**PH4alphaEFB – Procollagen-proline 4-dioxygenase in Drosophila melanogaster**

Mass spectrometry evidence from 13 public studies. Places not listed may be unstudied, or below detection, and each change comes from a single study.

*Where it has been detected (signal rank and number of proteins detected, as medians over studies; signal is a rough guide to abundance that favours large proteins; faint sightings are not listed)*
  S2 cells (Drosophila melanogaster with Cricket paralysis virus) — rank 170 of 1400 (1 study)
  S2 cells — rank 180 of 1400 (1 study)
  S2R+ cells — rank 400 of 4200 (1 study)
  whole body — rank 1000 of 3100 (1 study)
  male accessory gland — rank 1000 of 1500 (1 study)
  flight muscle — rank 1500 of 2200 (1 study)
  testis — rank 3200 of 5700 (1 study)
  prepupa — rank 4400 of 6900 (1 study)

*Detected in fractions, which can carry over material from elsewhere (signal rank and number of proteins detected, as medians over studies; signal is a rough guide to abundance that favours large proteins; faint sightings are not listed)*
  L2-4 cells, soluble nuclear extract — rank 530 of 3800 (1 study)
  L2-4 cells, membranes — rank 600 of 3900 (1 study)
  L2-4 cells, chromatin — rank 690 of 3400 (1 study)
  S2 cells, lipid droplets — rank 820 of 4100 (1 study)
  L2-4 cells, final pellet — rank 860 of 3300 (1 study)
  L2-4 cells, cytoplasm — rank 900 of 3300 (1 study)

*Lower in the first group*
  POLγ exonuclease-deficient mtDNA mutator vs tamas wild-type control — fat body of third instar Drosophila melanogaster larvae — 2.3x (n=4)

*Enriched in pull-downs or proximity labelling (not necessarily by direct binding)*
  Golgi Mgat2-TurboID vs cytosolic V5-TurboID labeling — NeutrAvidin pull-downs of biotinylated proteins from fat body of Drosophila melanogaster larvae 6 h after wing imaginal disc ablation — 14x (n=3)
  ER BirA*G3-ER vs cytosolic V5-TurboID labeling — NeutrAvidin pull-downs of biotinylated proteins from fat body of Drosophila melanogaster larvae 6 h after wing imaginal disc ablation — 26x (n=3)
  Golgi Mgat2-TurboID vs lacZ without TurboID — NeutrAvidin pull-downs of biotinylated proteins from fat body of Drosophila melanogaster larvae 6 h after wing imaginal disc ablation — 6.7x (n=3)
  Golgi Mgat2-TurboID vs cytosolic V5-TurboID labeling — NeutrAvidin pull-downs of biotinylated proteins from fat body of Drosophila melanogaster larvae 0 h after wing imaginal disc ablation — 17x (n=3); this study has 4 more such comparisons
  Hrp48-GFP pull-down vs GFP alone — anti-GFP pull-downs from ovaries of transgenic Drosophila melanogaster flies — 15x (n=3)
  dSTING-MiniTurbo pull-down vs EGFP control — streptavidin pull-downs of biotinylated proteins from Drosophila S2 cells — 5.1x (n=6)